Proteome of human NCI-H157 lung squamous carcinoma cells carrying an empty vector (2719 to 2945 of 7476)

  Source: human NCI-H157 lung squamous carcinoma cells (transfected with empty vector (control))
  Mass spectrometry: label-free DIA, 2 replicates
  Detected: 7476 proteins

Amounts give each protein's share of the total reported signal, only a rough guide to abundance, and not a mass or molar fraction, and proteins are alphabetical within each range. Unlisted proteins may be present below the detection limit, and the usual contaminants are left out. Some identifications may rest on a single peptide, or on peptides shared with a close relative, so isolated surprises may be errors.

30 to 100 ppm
gene_name	description
AACS	Acetoacetyl-CoA synthetase
ACOX1	Peroxisomal acyl-coenzyme A oxidase 1
ACYP1	Acylphosphatase-1
AGPAT1	1-acyl-sn-glycerol-3-phosphate acyltransferase alpha
AHNAK2	Protein AHNAK2
AKAP12	A-kinase anchor protein 12
AKAP8	A-kinase anchor protein 8
ALDH3B1	Aldehyde dehydrogenase family 3 member B1
ANAPC1	Anaphase-promoting complex subunit 1
AP2A2	AP-2 complex subunit alpha-2
APH1A	Gamma-secretase subunit APH-1A
APPL1	DCC-interacting protein 13-alpha
ARAF	Serine/threonine-protein kinase A-Raf
ARIH1	E3 ubiquitin-protein ligase ARIH1
ATL3	Atlastin-3
ATN1	Atrophin-1
ATP6V1E1	V-type proton ATPase subunit E 1
ATRAID	All-trans retinoic acid-induced differentiation factor
B4GALT5	Beta-1,4-galactosyltransferase 5
BAG5	BAG family molecular chaperone regulator 5
BAIAP2L1	BAR/IMD domain-containing adapter protein 2-like 1
BDH2	Dehydrogenase/reductase SDR family member 6
CAMK2D	Calcium/calmodulin-dependent protein kinase type II subunit delta
CASP3	Caspase-3
CASP4	Caspase-4
CBX8	Chromobox protein homolog 8
CCNB1	G2/mitotic-specific cyclin-B1
CD320	CD320 antigen
CD47	Leukocyte surface antigen CD47
CDC16	Cell division cycle protein 16 homolog
CDC27	Cell division cycle protein 27 homolog
CDC42EP4	Cdc42 effector protein 4
CEP350	Centrosome-associated protein 350
CERS2	Ceramide synthase 2
CISD1	CDGSH iron-sulfur domain-containing protein 1
CLCC1	Chloride channel CLIC-like protein 1
CLP1	Polyribonucleotide 5'-hydroxyl-kinase Clp1
CNOT3	CCR4-NOT transcription complex subunit 3
COIL	Coilin
COMMD2	COMM domain-containing protein 2
CORO7	Coronin-7
CPSF1	Cleavage and polyadenylation specificity factor subunit 1
CPSF3	Cleavage and polyadenylation specificity factor subunit 3
CPT2	Carnitine O-palmitoyltransferase 2, mitochondrial
CTDSPL2	CTD small phosphatase-like protein 2
CYB5R1	NADH-cytochrome b5 reductase 1
CYTH1	Cytohesin-1
DCTN3	Dynactin subunit 3
DHX29	ATP-dependent RNA helicase DHX29
DIAPH3	Protein diaphanous homolog 3
DIMT1	Dimethyladenosine transferase
DNAJC17	DnaJ homolog subfamily C member 17
DNPEP	Aspartyl aminopeptidase
DST	Dystonin
ECD	Protein ecdysoneless homolog
ECM1	Extracellular matrix protein 1
EHMT2	Histone-lysine N-methyltransferase EHMT2
EIF2B5	Translation initiation factor eIF2B subunit epsilon
EMC7	Endoplasmic reticulum membrane protein complex subunit 7
ERBIN	Erbin
FADD	FAS-associated death domain protein
FADS1	Acyl-CoA (8-3)-desaturase
FAM114A2	Protein FAM114A2
FAM241B	Protein FAM241B
GADD45GIP1	Large ribosomal subunit protein mL64
GGPS1	Geranylgeranyl pyrophosphate synthase
GNAI1	Guanine nucleotide-binding protein G(i) subunit alpha-1
GNE	Bifunctional UDP-N-acetylglucosamine 2-epimerase/N-acetylmannosamine kinase
GPATCH4	G patch domain-containing protein 4
GSN	Gelsolin
GTF2F1	General transcription factor IIF subunit 1
H2AC21	Histone H2A type 2-B
HBS1L	HBS1-like protein
HIBADH	3-hydroxyisobutyrate dehydrogenase, mitochondrial
HRAS	GTPase HRas
HSBP1	Heat shock factor-binding protein 1
HSF1	Heat shock factor protein 1
ILKAP	Integrin-linked kinase-associated serine/threonine phosphatase 2C
INTS4	Integrator complex subunit 4
IPO8	Importin-8
ITM2B	Integral membrane protein 2B
KIAA1143	Uncharacterized protein KIAA1143
KPNA1	Importin subunit alpha-5
LANCL1	Glutathione S-transferase LANCL1
LENG9	Leukocyte receptor cluster member 9
LIMCH1	LIM and calponin homology domains-containing protein 1
LITAF	Lipopolysaccharide-induced tumor necrosis factor-alpha factor
LPCAT1	Lysophosphatidylcholine acyltransferase 1
LSG1	Large subunit GTPase 1 homolog
LSR	Lipolysis-stimulated lipoprotein receptor
MACROH2A2	Core histone macro-H2A.2
MAIP1	m-AAA protease-interacting protein 1, mitochondrial
MAOB	Amine oxidase [flavin-containing] B
MCRS1	Microspherule protein 1
MDN1	Midasin
MEMO1	Protein MEMO1
METTL2B	tRNA N(3)-cytidine methyltransferase METTL2B
MFSD10	Major facilitator superfamily domain-containing protein 10
MGAT1	Alpha-1,3-mannosyl-glycoprotein 2-beta-N-acetylglucosaminyltransferase
MIA3	Transport and Golgi organization protein 1 homolog
MPHOSPH10	U3 small nucleolar ribonucleoprotein protein MPP10
MPRIP	Myosin phosphatase Rho-interacting protein
MRPL1	Large ribosomal subunit protein uL1m
MRPL4	Large ribosomal subunit protein uL4m
MRPL41	Large ribosomal subunit protein mL41
MRPL47	Large ribosomal subunit protein uL29m
MRPL48	Large ribosomal subunit protein mL48
MRPS5	Small ribosomal subunit protein uS5m
MSTO1	Protein misato homolog 1
MT-CO3	Cytochrome c oxidase subunit 3
MTA3	Metastasis-associated protein MTA3
MTRR	Methionine synthase reductase
NAB2	NGFI-A-binding protein 2
NAXD	ATP-dependent (S)-NAD(P)H-hydrate dehydratase
NDUFB9	NADH dehydrogenase [ubiquinone] 1 beta subcomplex subunit 9
NDUFS6	NADH dehydrogenase [ubiquinone] iron-sulfur protein 6, mitochondrial
NEK7	Serine/threonine-protein kinase Nek7
NFKBIA	NF-kappa-B inhibitor alpha
NHSL3	NHS-like protein 3
NLE1	Notchless protein homolog 1
NOL10	Nucleolar protein 10
NOP53	Ribosome biogenesis protein NOP53
NT5DC1	5'-nucleotidase domain-containing protein 1
ODR4	Protein odr-4 homolog
OGA	Protein O-GlcNAcase
OSGEP	tRNA N6-adenosine threonylcarbamoyltransferase
P4HA2	Prolyl 4-hydroxylase subunit alpha-2
PACSIN2	Protein kinase C and casein kinase substrate in neurons protein 2
PCLAF	PCNA-associated factor
PCYT2	Ethanolamine-phosphate cytidylyltransferase
PEPD	Xaa-Pro dipeptidase
PHIP	PH-interacting protein
PIN4	Peptidyl-prolyl cis-trans isomerase NIMA-interacting 4
PITPNA	Phosphatidylinositol transfer protein alpha isoform
PKN1	Serine/threonine-protein kinase N1
PLPP3	Phospholipid phosphatase 3
PLXNB2	Plexin-B2
POLE4	DNA polymerase epsilon subunit 4
POLR1G	DNA-directed RNA polymerase I subunit RPA34
POLR2L	DNA-directed RNA polymerases I, II, and III subunit RPABC5
PON2	Serum paraoxonase/arylesterase 2
PPAT	Amidophosphoribosyltransferase
PPFIBP1	Liprin-beta-1
PPP6R3	Serine/threonine-protein phosphatase 6 regulatory subunit 3
PRCC	Proline-rich protein PRCC
PREPL	Prolyl endopeptidase-like
PRSS21	Testisin
PSCA	Prostate stem cell antigen
PSMB9	Proteasome subunit beta type-9
PTCD3	Small ribosomal subunit protein mS39
PTP4A1	Protein tyrosine phosphatase type IVA 1
PTPN2	Tyrosine-protein phosphatase non-receptor type 2
PUM3	Pumilio homolog 3
PYGB	Glycogen phosphorylase, brain form
QKI	KH domain-containing RNA-binding protein QKI
QRICH1	Transcriptional regulator QRICH1
RAB1B	Ras-related protein Rab-1B
RAB23	Ras-related protein Rab-23
RABGAP1	Rab GTPase-activating protein 1
RABL3	Rab-like protein 3
RABL6	Rab-like protein 6
RBBP5	Retinoblastoma-binding protein 5
RBM17	Splicing factor 45
REEP6	Receptor expression-enhancing protein 6
RFC1	Replication factor C subunit 1
RHOB	Rho-related GTP-binding protein RhoB
RMDN1	Regulator of microtubule dynamics protein 1
RNF40	E3 ubiquitin-protein ligase BRE1B
RNMT	mRNA cap guanine-N(7) methyltransferase
RRAGA	Ras-related GTP-binding protein A
S100A14	Protein S100-A14
SELENOT	Thioredoxin reductase-like selenoprotein T
SEPTIN10	Septin-10
SERPINB7	Serpin B7
SGPP1	Sphingosine-1-phosphate phosphatase 1
SLC20A1	Sodium-dependent phosphate transporter 1
SLC25A12	Electrogenic aspartate/glutamate antiporter SLC25A12, mitochondrial
SLC25A20	Mitochondrial carnitine/acylcarnitine carrier protein
SLC25A22	Mitochondrial glutamate carrier 1
SLC27A6	Long-chain fatty acid transport protein 6
SLC35B1	Solute carrier family 35 member B1
SLC35C1	GDP-fucose transporter 1
SPRYD4	SPRY domain-containing protein 4
STAG1	Cohesin subunit SA-1
TACC1	Transforming acidic coiled-coil-containing protein 1
TELO2	Telomere length regulation protein TEL2 homolog
THG1L	Probable tRNA(His) guanylyltransferase
TIMM17B	Mitochondrial import inner membrane translocase subunit Tim17-B
TJP1	Tight junction protein 1
TKTL2	Transketolase-like protein 2
TMEM11	Transmembrane protein 11, mitochondrial
TMEM160	Transmembrane protein 160
TMEM165	Putative divalent cation/proton antiporter TMEM165
TMEM230	Transmembrane protein 230
TMEM87A	Transmembrane protein 87A
TMTC3	Protein O-mannosyl-transferase TMTC3
TNS3	Tensin-3
TOM1	Target of Myb1 membrane trafficking protein
TP53RK	EKC/KEOPS complex subunit TP53RK
TRABD	TraB domain-containing protein
TRIM24	Transcription intermediary factor 1-alpha
TSEN34	tRNA-splicing endonuclease subunit Sen34
TSSC4	U5 small nuclear ribonucleoprotein TSSC4
TXLNG	Gamma-taxilin
TXNDC15	Thioredoxin domain-containing protein 15
TYMP	Thymidine phosphorylase
UBA5	Ubiquitin-like modifier-activating enzyme 5
UBE2D1	Ubiquitin-conjugating enzyme E2 D1
UBE2O	(E3-independent) E2 ubiquitin-conjugating enzyme
UBE2R2	Ubiquitin-conjugating enzyme E2 R2
UBQLN4	Ubiquilin-4
UPP1	Uridine phosphorylase 1
USP24	Ubiquitin carboxyl-terminal hydrolase 24
USP32	Ubiquitin carboxyl-terminal hydrolase 32
UTP14A	U3 small nucleolar RNA-associated protein 14 homolog A
VAV2	Guanine nucleotide exchange factor VAV2
VPS4B	Vacuolar protein sorting-associated protein 4B
WASHC5	WASH complex subunit 5
WDR26	WD repeat-containing protein 26
WDR33	pre-mRNA 3' end processing protein WDR33
WDR6	tRNA (34-2'-O)-methyltransferase regulator WDR6
XAB2	Pre-mRNA-splicing factor SYF1
YKT6	Synaptobrevin homolog YKT6
YLPM1	YLP motif-containing protein 1
ZCCHC8	Zinc finger CCHC domain-containing protein 8
ZNF598	E3 ubiquitin-protein ligase ZNF598
ZW10	Centromere/kinetochore protein zw10 homolog